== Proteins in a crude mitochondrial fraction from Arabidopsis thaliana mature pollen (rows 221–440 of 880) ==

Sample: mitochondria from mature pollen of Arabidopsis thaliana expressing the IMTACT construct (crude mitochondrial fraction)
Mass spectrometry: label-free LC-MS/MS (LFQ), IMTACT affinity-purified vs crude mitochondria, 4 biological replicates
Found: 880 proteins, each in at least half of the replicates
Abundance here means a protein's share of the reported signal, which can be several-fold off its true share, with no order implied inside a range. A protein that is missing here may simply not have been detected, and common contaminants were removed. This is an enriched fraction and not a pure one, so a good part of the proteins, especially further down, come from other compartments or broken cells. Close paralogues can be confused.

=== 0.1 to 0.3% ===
AHA9 (ATPase 9, plasma membrane-type) [Q42556]: annotated in: membrane; AT4G16450.2 (NADH-ubiquinone oxidoreductase); At4g31480 (Coatomer subunit beta-1) [Q9SV21]: annotated in: cytoplasm and Golgi; BFRUCT4 (Acid beta-fructofuranosidase 4, vacuolar) [Q39041]: annotated in: vacuole and endoplasmic reticulum; CWINV2 (Beta-fructofuranosidase, insoluble isoenzyme CWINV2) [Q1PEF8]: annotated in: secreted and extracellular space; CYTB5-E (Cytochrome b5 isoform E) [Q42342]: annotated in: cell membrane and endoplasmic reticulum; GLDP1 (Glycine dehydrogenase (decarboxylating) 1, mitochondrial) [Q94B78]: annotated in: mitochondrion; OEP163 (Outer envelope pore protein 16-3, chloroplastic/mitochondrial) [O48528]: annotated in: plastid and chloroplast; PGK3 (Phosphoglycerate kinase 3, cytosolic) [Q9SAJ4]: annotated in: cytoplasm; PLIM2C (LIM domain-containing protein PLIM2c) [Q500W4]: annotated in: cytoplasm and cytoskeleton; PME4 (Pectinesterase 4) [O80722]: annotated in: secreted and cell wall; PPA3 (Soluble inorganic pyrophosphatase 3) [O82793]: annotated in: cytoplasm; RPL14B (Large ribosomal subunit protein eL14y) [Q9T043]; SAHH1 (Adenosylhomocysteinase 1) [O23255].
SHM4 (Serine hydroxymethyltransferase 4) [O23254]: annotated in: cytoplasm; VHA-C (V-type proton ATPase subunit C) [Q9SDS7]: annotated in: vacuole; VHA-H (V-type proton ATPase subunit H) [Q9LX65]: annotated in: vacuole; XYLA (Xylose isomerase) [Q9FKK7].

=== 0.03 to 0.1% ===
ABC1 (Protein ABC transporter 1, mitochondrial) [Q9SBB2]: annotated in: mitochondrion; ABCB25 (ABC transporter B family member 25, mitochondrial) [Q9LVM1]: annotated in: mitochondrion; ACA2 (Calcium-transporting ATPase 2, plasma membrane-type) [O81108]: annotated in: endoplasmic reticulum; ACA3 (Alpha carbonic anhydrase 3) [Q9FYE3]: annotated in: plastid and chloroplast; ACA7 (Putative calcium-transporting ATPase 7, plasma membrane-type) [O64806]: annotated in: membrane; ADF12/ADF10 (Actin-depolymerizing factor 12) [Q8LFH6]: annotated in: cytoplasm and cytoskeleton; ADK2 (Adenylate kinase 3) [Q9FK35]: annotated in: cytoplasm; AIR12 (Auxin-induced in root cultures protein 12) [Q94BT2]: annotated in: cell membrane; ARAC1/ARAC6/ARAC11 (Rac-like GTP-binding protein ARAC1) [Q38902]: annotated in: cytoplasm and membrane; AT1G04290 (Thioesterase superfamily protein); At1g07660 (Histone H4) [P59259]: annotated in: nucleus and chromosome; At1g11770 (Berberine bridge enzyme-like 2) [Q9SA99]: annotated in: secreted and cell wall; AT1G19140.1 (ubiquinone biosynthesis COQ9-like protein); At1g28306 (Plant self-incompatibility protein S1 family) [AT1G28306]; At1g33170 (Probable methyltransferase PMT18) [Q9C884]: annotated in: endoplasmic reticulum; At1g51650 (ATP synthase subunit epsilon, mitochondrial) [Q96253]: annotated in: mitochondrion; At1g62020 (Coatomer subunit alpha-1) [Q94A40]: annotated in: cytoplasm and Golgi; At1g70730 (Probable phosphoglucomutase, cytoplasmic 2) [Q9SGC1]: annotated in: cytoplasm.
At1g72960 (Protein ROOT HAIR DEFECTIVE 3 homolog 1) [Q9SSN0]: annotated in: endoplasmic reticulum; At1g74010 (Calcium-dependent phosphotriesterase superfamily protein) [AT1G74010]; At2g02050 (NADH dehydrogenase [ubiquinone] 1 beta subcomplex subunit 7) [Q9SKC9]: annotated in: mitochondrion; At2g07698 (ATPase%2C F1 complex%2C alpha subunit protein) [AT2G07698]; At2g18330 (AAA-type ATPase family protein) [AT2G18330]; AT2G25530 (AFG1-like ATPase family protein); At2g28680 (RmlC-like cupins superfamily protein) [AT2G28680]; At2g33210 (Chaperonin CPN60-like 1, mitochondrial) [Q8L7B5]: annotated in: mitochondrion; AT2G34250 (SecY protein transport family protein); AT2G40800 (import inner membrane translocase subunit); At2g45060 (alanine-tRNA ligase) [AT2G45060]; At2g46140 (Desiccation-related protein At2g46140) [O82355]; At2g47050 (Plant invertase/pectin methylesterase inhibitor superfamily protein) [AT2G47050]; At3g02480 (Late embryogenesis abundant protein (LEA) family protein) [AT3G02480]; At3g04620 (Alba DNA/RNA-binding protein) [AT3G04620]; At3g07680 (Transmembrane emp24 domain-containing protein p24beta2) [Q9S7M9]: annotated in: Golgi; At3g07830 (Pectin lyase-like superfamily protein) [AT3G07830]; AT3G10460.1 (Plant self-incompatibility protein S1 family).
At3g13860 (Chaperonin CPN60-like 2, mitochondrial) [Q93ZM7]: annotated in: mitochondrion; At3g15020 (Malate dehydrogenase 2, mitochondrial) [Q9LKA3]: annotated in: mitochondrion; AT3G27930 (beta-galactosidase); AT3G28770 (transmembrane protein%2C putative (DUF1216)); At3g59480 (Probable fructokinase-4) [Q9M1B9]; AT3G59820.4 (LETM1-like protein); At3g61200 (Thioesterase superfamily protein) [AT3G61200]; AT4G02140 (At4g02140); AT4G13560.2 (Late embryogenesis abundant protein (LEA) family protein); At4g17650 (Polyketide cyclase / dehydrase and lipid transport protein) [AT4G17650]; At4g20460 (Probable UDP-arabinose 4-epimerase 3) [Q9SUN3]: annotated in: Golgi; AT5G13420.1 (Aldolase-type TIM barrel family protein); At5g15110 (Probable pectate lyase 19) [Q9LFP5]; AT5G15140.1 (Galactose mutarotase-like superfamily protein); AT5G42150.1 (Glutathione S-transferase family protein); AT5G48140.1 (Pectin lyase-like superfamily protein); AT5G63620.1 (GroES-like zinc-binding alcohol dehydrogenase family protein); At5g64030 (Probable methyltransferase PMT26) [Q8L7V3]: annotated in: Golgi.
At5g64790 (O-Glycosyl hydrolases family 17 protein) [AT5G64790]; AXS2 (UDP-D-apiose/UDP-D-xylose synthase 2) [Q9SGE0]: annotated in: cytoplasm; BFRUCT3 (Acid beta-fructofuranosidase 3, vacuolar) [Q43348]: annotated in: membrane and vacuole; BOU (Mitochondrial carnitine/acylcarnitine carrier-like protein) [Q93XM7]: annotated in: mitochondrion; CBR2 (NADH-cytochrome b5 reductase-like protein) [P83291]: annotated in: mitochondrion; CHC2 (Clathrin heavy chain 2) [Q0WLB5]: annotated in: cytoplasmic vesicle membrane and membrane; ChlADR1 (NADPH-dependent aldehyde reductase 1, chloroplastic) [Q9FZ42]: annotated in: plastid and chloroplast; CHX19 (Cation/H(+) antiporter 19) [Q9LUN4]: annotated in: membrane; CICDH (Cytosolic isocitrate dehydrogenase [NADP]) [Q9SRZ6]: annotated in: cytoplasm and cytosol; CLC-C (Chloride channel protein CLC-c) [Q96282]: annotated in: membrane; CML13 (Probable calcium-binding protein CML13) [Q94AZ4]; CYP18-3 (Peptidyl-prolyl cis-trans isomerase CYP18-3) [P34790]: annotated in: cytoplasm; CYP19-3 (Peptidyl-prolyl cis-trans isomerase CYP19-3) [Q38867]: annotated in: cytoplasm; E1 ALPHA (Pyruvate dehydrogenase E1 component subunit alpha-1, mitochondrial) [P52901]: annotated in: mitochondrion; ECA4 (Calcium-transporting ATPase 4, endoplasmic reticulum-type) [Q9XES1]: annotated in: membrane; FBA4 (Fructose-bisphosphate aldolase 4, cytosolic) [F4KGQ0]: annotated in: cytoplasm and cytosol; FLA3 (Fasciclin-like arabinogalactan protein 3) [Q9ZQ23]: annotated in: cell membrane; GAMMACAL1 (Gamma carbonic anhydrase-like 1, mitochondrial) [Q9FMV1]: annotated in: mitochondrion.
GAUT1 (Polygalacturonate 4-alpha-galacturonosyltransferase) [Q9LE59]: annotated in: Golgi; GLDH (L-galactono-1,4-lactone dehydrogenase, mitochondrial) [Q9SU56]: annotated in: mitochondrion; GLDP2 (Glycine dehydrogenase (decarboxylating) 2, mitochondrial) [O80988]: annotated in: mitochondrion; GLPK (Glycerol kinase) [Q9M8L4]: annotated in: cytoplasm and cytosol; GLX1 (Lactoylglutathione lyase GLX1) [O65398]; GRF1 (14-3-3-like protein GF14 chi) [P42643]: annotated in: nucleus and cytoplasm; GRF10 (14-3-3-like protein GF14 epsilon) [P48347]: annotated in: nucleus and cytoplasm; GRF2 (14-3-3-like protein GF14 omega) [Q01525]: annotated in: nucleus and cytoplasm; GRP17 (Tapetal oleosin GRP-17) [Q9LY09]: annotated in: secreted and extracellular space; HSP70-3 (Heat shock 70 kDa protein 3) [O65719]: annotated in: cytoplasm and nucleus; HSP70-9 (Heat shock 70 kDa protein 9, mitochondrial) [Q8GUM2]: annotated in: mitochondrion and cytoplasm; HSP90-7 (Endoplasmin homolog) [Q9STX5]: annotated in: endoplasmic reticulum; IDH3 (Isocitrate dehydrogenase [NAD] regulatory subunit 3, mitochondrial) [O81796]: annotated in: mitochondrion; IDH6 (Isocitrate dehydrogenase [NAD] catalytic subunit 6, mitochondrial) [Q8LG77]: annotated in: mitochondrion; INT4 (Inositol transporter 4) [O23492]: annotated in: cell membrane; INVH (Probable alkaline/neutral invertase A, chloroplastic) [Q84JL5]: annotated in: plastid and chloroplast; IVD (Isovaleryl-CoA dehydrogenase, mitochondrial) [Q9SWG0]: annotated in: mitochondrion; LACS9 (Long chain acyl-CoA synthetase 9, chloroplastic) [Q9CAP8]: annotated in: plastid and chloroplast.
LHCB5 (Chlorophyll a-b binding protein CP26, chloroplastic) [Q9XF89]: annotated in: plastid and chloroplast; LOS1 (Elongation factor 2) [Q9ASR1]: annotated in: cytoplasm; MDAR1 (Monodehydroascorbate reductase 1, peroxisomal) [Q9LFA3]: annotated in: peroxisome; MDH2 (Malate dehydrogenase 2, cytoplasmic) [P57106]: annotated in: cytoplasm; MFP2 (Peroxisomal fatty acid beta-oxidation multifunctional protein MFP2) [Q9ZPI5]: annotated in: glyoxysome and peroxisome; MIC60 (MICOS complex subunit MIC60, mitochondrial) [Q9ASV5]: annotated in: mitochondrion; MIRO1 (Mitochondrial Rho GTPase 1) [Q8RXF8]: annotated in: mitochondrion; MPK8 (Mitogen-activated protein kinase 8) [Q9LM33]; MSSP3 (Monosaccharide-sensing protein 3) [Q9SD00]: annotated in: vacuole; NAD-ME2 (NAD-dependent malic enzyme 2, mitochondrial) [Q8L7K9]: annotated in: mitochondrion; ND1 (NADH-ubiquinone oxidoreductase chain 1) [P92558]: annotated in: mitochondrion; ND2 (NADH-ubiquinone oxidoreductase chain 2) [O05000]: annotated in: mitochondrion; NDB3 (External alternative NAD(P)H-ubiquinone oxidoreductase B3, mitochondrial) [F4JJJ3]: annotated in: mitochondrion and peroxisome; NIFS1 (Cysteine desulfurase, mitochondrial) [O49543]: annotated in: mitochondrion; NIFU5 (NifU-like protein 5, mitochondrial) [Q9C8J2]: annotated in: mitochondrion; NSF (Vesicle-fusing ATPase) [Q9M0Y8]: annotated in: cytoplasm; OM64 (Outer envelope protein 64, mitochondrial) [F4KCL7]: annotated in: mitochondrion; OST3B (Probable dolichyl-diphosphooligosaccharide--protein glycosyltransferase subunit 3B) [Q9SYB5]: annotated in: endoplasmic reticulum.
OST48 (Dolichyl-diphosphooligosaccharide--protein glycosyltransferase 48 kDa subunit) [Q944K2]: annotated in: endoplasmic reticulum; PAB3 (Polyadenylate-binding protein 3) [O64380]: annotated in: cytoplasm and nucleus; PAP17 (Purple acid phosphatase 17) [Q9SCX8]: annotated in: secreted; PAP21 (Purple acid phosphatase 21) [Q9LXI4]: annotated in: secreted; PAP26 (Bifunctional purple acid phosphatase 26) [Q949Y3]: annotated in: vacuole; PDIL1-1 (Protein disulfide isomerase-like 1-1) [Q9XI01]: annotated in: endoplasmic reticulum and vacuole; PDIL2-1 (Protein disulfide-isomerase like 2-1) [O22263]: annotated in: endoplasmic reticulum; PDK ([Pyruvate dehydrogenase (acetyl-transferring)] kinase, mitochondrial) [Q9SBJ1]: annotated in: mitochondrion; PECT1 (Ethanolamine-phosphate cytidylyltransferase) [Q9ZVI9]: annotated in: mitochondrion; PGA3 (Exopolygalacturonase clone GBGE184) [P49062]: annotated in: secreted and cell wall; PGD2 (6-phosphogluconate dehydrogenase, decarboxylating 2) [Q9FWA3]: annotated in: cytoplasm and cytosol; PGDH1 (D-3-phosphoglycerate dehydrogenase 1, chloroplastic) [O49485]: annotated in: plastid and chloroplast; PHB1 (Prohibitin-1, mitochondrial) [O49460]: annotated in: mitochondrion; PHB6 (Prohibitin-6, mitochondrial) [Q9SIL6]: annotated in: mitochondrion; PLAT1 (PLAT domain-containing protein 1) [O65660]: annotated in: endoplasmic reticulum and plastid; PLAT2 (PLAT domain-containing protein 2) [Q9SIE7]: annotated in: endoplasmic reticulum; PLDALPHA2 (Phospholipase D alpha 2) [Q9SSQ9]: annotated in: cytoplasm and membrane; PMDH1 (Malate dehydrogenase 1, peroxisomal) [O82399]: annotated in: peroxisome.
PME28 (Putative pectinesterase/pectinesterase inhibitor 28) [Q3E8Z8]: annotated in: membrane; PME43 (Putative pectinesterase/pectinesterase inhibitor 43) [O23447]: annotated in: secreted and cell wall; PME67 (Probable pectinesterase 67) [Q9LSP1]: annotated in: secreted and cell wall; PP2AA1 (Serine/threonine-protein phosphatase 2A 65 kDa regulatory subunit A alpha isoform) [Q38845]: annotated in: cytoplasm and cytosol; PPC4 (Phosphoenolpyruvate carboxylase 4) [Q8GVE8]: annotated in: cytoplasm; PPI1 (Proton pump-interactor 1) [O23144]: annotated in: cell membrane and endoplasmic reticulum; PRXIIE (Peroxiredoxin-2E, chloroplastic) [Q949U7]: annotated in: plastid and chloroplast; psbD (Photosystem II D2 protein) [P56761]: annotated in: plastid and chloroplast; PVA21 (Vesicle-associated protein 2-1) [Q9LVU1]: annotated in: endoplasmic reticulum; PXG4 (Probable peroxygenase 4) [Q9CAB7]: annotated in: lipid droplet; PXG7 (Probable peroxygenase 7) [B3H7A9]: annotated in: secreted; RABC1 (Ras-related protein RABC1) [O23657]: annotated in: cell membrane; RABG3A/RABG2 (Ras-related protein RABG3a) [Q948K8]: annotated in: cell membrane; RABG3E (Ras-related protein RABG3e) [Q9XI98]: annotated in: cell membrane; RABH1B (Ras-related protein RABH1b) [O80501]: annotated in: Golgi and cytoplasm; RABH1E (Ras-related protein RABH1e) [Q9LFT9]: annotated in: Golgi; RAN1/RAN3/RAN2 (GTP-binding nuclear protein Ran-1) [P41916]: annotated in: nucleus; RGP2 (UDP-arabinopyranose mutase 2) [Q9LFW1]: annotated in: cytoplasm and cytosol.
RGP5 (Probable UDP-arabinopyranose mutase 5) [Q9FFD2]: annotated in: cytoplasm and cytosol; RHIP1 (RGS1-HXK1-interacting protein 1) [Q84K90]; RHM3 (Trifunctional UDP-glucose 4,6-dehydratase/UDP-4-keto-6-deoxy-D-glucose 3,5-epimerase/UDP-4-keto-L-rhamnose-reductase RHM3) [Q9LH76]; RPL10AA (Large ribosomal subunit protein uL1z) [Q8VZB9]; RPL11B/RPL11A (Large ribosomal subunit protein uL5y/uL5x/uL5w) [P42794]: annotated in: nucleus and cytoplasm; RPL13AB (Large ribosomal subunit protein uL13y) [Q9LRX8]; RPL13B (Large ribosomal subunit protein eL13z) [P41127]: annotated in: cytoplasm; RPL17A/RPL17B (Large ribosomal subunit protein uL22z) [Q93VI3]; RPL18AB (Large ribosomal subunit protein eL20y) [P51418]; RPL21E/RPL21A (Large ribosomal subunit protein eL21x/eL21w) [Q9FDZ9]; RPL22B (Large ribosomal subunit protein eL22z) [Q9M9W1]; RPL23A (Large ribosomal subunit protein uL14x/uL14z/uL14y) [P49690]; RPL23AB/RPL23AA (Large ribosomal subunit protein uL23y) [Q9M3C3]; RPL27AB/RPL27AC (Large ribosomal subunit protein uL15y) [Q9LR33]; RPL34B (Large ribosomal subunit protein eL34y) [Q9FE65]; RPL5A (Large ribosomal subunit protein uL18z) [Q8LBI1]: annotated in: cytoplasm and nucleus; RPL6A (Large ribosomal subunit protein eL6z) [Q9FZ76]; RPL6B/RPL6C (Large ribosomal subunit protein eL6y) [Q9C9C6].
RPL8A (Large ribosomal subunit protein uL2z) [P46286]: annotated in: cytoplasm; RPN2 (Dolichyl-diphosphooligosaccharide--protein glycosyltransferase subunit 2) [Q93Z16]: annotated in: endoplasmic reticulum; RPS14B/RPS14A (Small ribosomal subunit protein uS11y) [Q9CAX6]: annotated in: cytoplasm; RPS14C (Small ribosomal subunit protein uS11x) [P42036]: annotated in: cytoplasm; RPS23B/RPS23A (Small ribosomal subunit protein uS12y) [P49201]; RPS27AC/RPS27AB/RPS27AA (Ubiquitin-ribosomal protein eS31x fusion protein) [P59233]: annotated in: cytoplasm and nucleus; RPS3AA (Small ribosomal subunit protein eS1z) [Q9CAV0]: annotated in: cytoplasm; RPS3AB (Small ribosomal subunit protein eS1y) [Q42262]: annotated in: cytoplasm; RPSaA (Small ribosomal subunit protein uS2z) [Q08682]: annotated in: cytoplasm; SAC6 (Phosphoinositide phosphatase SAC6) [Q7X911]: annotated in: endoplasmic reticulum; SDH2-2 (Succinate dehydrogenase [ubiquinone] iron-sulfur subunit 2, mitochondrial) [Q8LB02]: annotated in: mitochondrion; SDHAF2 (Succinate dehydrogenase assembly factor 2, mitochondrial) [Q9FI44]: annotated in: mitochondrion; SEC221 (25.3 kDa vesicle transport protein SEC22-1) [Q94AU2]: annotated in: Golgi and endoplasmic reticulum; SEC31B (Protein transport protein SEC31 homolog B) [Q8L611]: annotated in: Golgi and endoplasmic reticulum; SSL11 (Protein STRICTOSIDINE SYNTHASE-LIKE 11) [P92976]: annotated in: vacuole; STP4 (Sugar transport protein 4) [Q39228]: annotated in: cell membrane; STP6 (Sugar transport protein 6) [Q9SFG0]: annotated in: membrane; STP9 (Sugar transport protein 9) [Q9SX48]: annotated in: membrane.
SUC1 (Sucrose transport protein SUC1) [Q39232]: annotated in: membrane; TCTP1 (Translationally-controlled tumor protein 1) [P31265]: annotated in: cytoplasm and cytosol; TIF3C1 (Eukaryotic translation initiation factor 3 subunit C) [O49160]: annotated in: cytoplasm; TIM13 (Mitochondrial import inner membrane translocase subunit TIM13) [Q9XH48]: annotated in: mitochondrion; TKL-2 (Transketolase-2, chloroplastic) [F4IW47]: annotated in: plastid and chloroplast; TMN12 (Transmembrane 9 superfamily member 12) [F4JRE0]: annotated in: endosome membrane and Golgi; TMN3 (Transmembrane 9 superfamily member 3) [Q9ZPS7]: annotated in: endosome membrane and Golgi; TMN8 (Transmembrane 9 superfamily member 8) [F4KIB2]: annotated in: endosome membrane and Golgi; TOM20-2 (Mitochondrial import receptor subunit TOM20-2) [P82873]: annotated in: mitochondrion; TOM40-1 (Mitochondrial import receptor subunit TOM40-1) [Q9LHE5]: annotated in: mitochondrion; TOM9-2 (Mitochondrial import receptor subunit TOM9-2) [Q9FNC9]: annotated in: mitochondrion; TSN1 (Ribonuclease TUDOR 1) [Q8VZG7]: annotated in: cytoplasm and cytoplasmic granule; UMK3 (UMP-CMP kinase 3) [O04905]: annotated in: cytoplasm and nucleus; UP3 (Stress-response A/B barrel domain-containing protein UP3) [Q9SIP1]: annotated in: peroxisome; UXS1 (UDP-glucuronic acid decarboxylase 1) [Q8VZC0]: annotated in: Golgi; UXS2 (UDP-glucuronic acid decarboxylase 2) [Q9LZI2]: annotated in: Golgi; UXS5/UXS3/UXS6 (UDP-glucuronic acid decarboxylase 5) [Q9SN95]: annotated in: cytoplasm; VDAC4 (Mitochondrial outer membrane protein porin 4) [Q9FKM2]: annotated in: cell membrane and mitochondrion.
VHA-B2 (V-type proton ATPase subunit B2) [Q9SZN1]: annotated in: vacuole; VHA-F (V-type proton ATPase subunit F) [Q9ZQX4]: annotated in: vacuole; VHA-G3 (V-type proton ATPase subunit G3) [Q9SZH0]: annotated in: vacuole; VLN5 (Villin-5) [Q9LVC6]: annotated in: cytoplasm and cytoskeleton.